**Sus scrofa APOA1 – Apolipoprotein A-I**

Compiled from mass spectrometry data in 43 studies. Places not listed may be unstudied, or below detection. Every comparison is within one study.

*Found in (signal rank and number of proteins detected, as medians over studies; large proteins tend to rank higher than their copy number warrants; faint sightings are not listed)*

- blood plasma — rank 2 of 1000 (1 study)
- blood serum — rank 4 of 320 (1 study)
- cerebrospinal fluid — rank 8 of 740 (1 study)
- breast — rank 37 of 2200 (1 study)
- lung upper lobe — rank 44 of 2900 (1 study)
- longissimus dorsi muscle — rank 70 of 5100 (1 study)
- jejunum — rank 40 of 1300 (1 study)
- granulosa cells — rank 78 of 4300 (1 study)
- endometrium — rank 90 of 5100 (1 study)
- lung — rank 69 of 2800 (2 studies, 38 to 100)
- duodenum — rank 79 of 3500 (1 study)
- vocal fold — rank 57 of 1600 (1 study)
- lung — rank 98 of 4200 (2 studies, 70 to 130)
- skeletal muscle — rank 43 of 780 (1 study)
- lung lower lobe — rank 93 of 3200 (1 study)
- maxillary alveolar bone — rank 35 of 430 (1 study)
- jejunum (Sus scrofa domesticus with Porcine epidemic diarrhea virus) — rank 62 of 1300 (1 study)
- jejunum — rank 110 of 3500 (1 study)
- mandibular alveolar bone — rank 40 of 400 (1 study)
- skeletal muscle (thigh) — rank 84 of 1700 (1 study)
- adenohypophysis — rank 110 of 2600 (1 study)
- skeletal muscle (upper arm) — rank 83 of 1600 (1 study)
- distal colon — rank 130 of 3200 (1 study)
- liver — rank 140 of 3700 (2 studies, 79 to 210)
- heart — rank 97 of 1700 (3 studies, 63 to 180)
- stomach pylorus — rank 130 of 3000 (1 study)
- small intestine submucosa — rank 100 of 1300 (1 study)
- heart left ventricle — rank 150 of 2400 (2 studies, 140 to 150)
- skeletal muscle — rank 160 of 1800 (4 studies, 91 to 180)
- heart — rank 150 of 1400 (1 study)
- fermented sausage (Sus scrofa with Lactococcus lactis) — rank 180 of 1900 (1 study)
- feces (microbial community with Sus scrofa domesticus) — rank 53 of 160 (1 study)
- ileum — rank 240 of 3300 (1 study)
- proximal colon — rank 280 of 3500 (1 study)
- cecum — rank 300 of 3500 (1 study)
- pancreas — rank 430 of 6500 (2 studies, 44 to 810)
- liver — rank 250 of 1500 (1 study)
- artery — rank 330 of 2100 (1 study)
- triceps brachii muscle — rank 280 of 950 (1 study)
- kidney — rank 610 of 3300 (1 study)
- biceps femoris muscle — rank 320 of 910 (1 study)
- stomach fundus — rank 580 of 2400 (1 study)
- glomerulus — rank 520 of 1400 (1 study)
- cerebral cortex — rank 1300 of 4600 (1 study)
- caudate nucleus — rank 1600 of 5100 (1 study)

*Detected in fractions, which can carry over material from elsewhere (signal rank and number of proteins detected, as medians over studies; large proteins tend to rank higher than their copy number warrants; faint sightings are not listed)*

- blood serum, depleted of abundant proteins — rank 14 of 390 (1 study)
- blood plasma, depleted of abundant proteins — rank 26 of 620 (2 studies, 14 to 37)
- milk, extracellular vesicles — rank 30 of 280 (1 study)
- stomach, decellularized extracellular matrix — rank 58 of 660 (1 study)
- breast, decellularized extracellular matrix — rank 90 of 1300 (1 study)
- liver, microsomes — rank 120 of 1600 (1 study)
- kidney, cytosol — rank 130 of 1600 (1 study)
- small intestine, decellularized extracellular matrix — rank 75 of 320 (1 study)
- liver, cytosol — rank 160 of 1300 (1 study)
- gastric parietal cells, stimulation-associated vesicles — rank 310 of 2400 (1 study)
- artery, decellularized extracellular matrix — rank 310 of 2400 (1 study)
- gastric parietal cells, tubulovesicles — rank 330 of 2400 (1 study)
- liver, microsomes — rank 340 of 1800 (1 study)

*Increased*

- storage at 10 C for 72 hours vs fresh — exudate from pork longissimus lumborum muscle, peptides below 10 kDa — 3x (n=3)
- storage at 25 C for 15 hours vs fresh — exudate from pork longissimus lumborum muscle, peptides below 10 kDa — 7x (n=3)
- DMD exon 52 deletion vs wild type, 4 months old — skeletal muscle of domestic pigs — 2.1x (n=4)

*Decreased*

- meningitis caused by Streptococcus suis vs healthy — blood serum of weaned male Large White piglets — 1.4x (n=10)
- PEDV infection vs uninfected control — jejunum of 7-day-old piglets — 1.8x (n=7)
- meningitis caused by Streptococcus suis vs healthy — saliva of weaned male Large White piglets — 1.6x (n=10)